Title: Protein TONNEAU 1a (TON1A) in Arabidopsis thaliana

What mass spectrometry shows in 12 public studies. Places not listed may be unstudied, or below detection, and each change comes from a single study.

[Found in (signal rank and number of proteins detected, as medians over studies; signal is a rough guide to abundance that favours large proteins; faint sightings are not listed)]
  whole plant  no. 2300 of 10000 (1 study)
  cell suspension culture  no. 2100 of 4800 (1 study)
  seedling  no. 2800 of 6100 (4 studies, 630 to 3700)
  mature pollen  no. 2300 of 3700 (1 study)
  root  no. 3300 of 7600 (3 studies, 3100 to 4000)

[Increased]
  nitrogen starvation vs control with nitrogen, in atg8 nine-gene mutant, in Arabidopsis thaliana plants: 1.7-fold (n=4)

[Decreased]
  carbon starvation vs control with carbon, in atg5 knockout, in Arabidopsis thaliana plants: 1.5-fold (n=4)
  carbon starvation vs control with carbon, in atg7 knockout, in Arabidopsis thaliana plants: quantified only in atg7 control (n=4)

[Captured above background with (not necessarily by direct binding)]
  YFP-RH3 pull-down vs untransformed control, Pst DC3000 (HopZ1a) inoculated, in anti-GFP pull-downs from leaves of adult Arabidopsis thaliana plants inoculated with Pseudomonas syringae pv. tomato DC3000 (HopZ1a): quantified only in RH3 HopZ1a (n=3)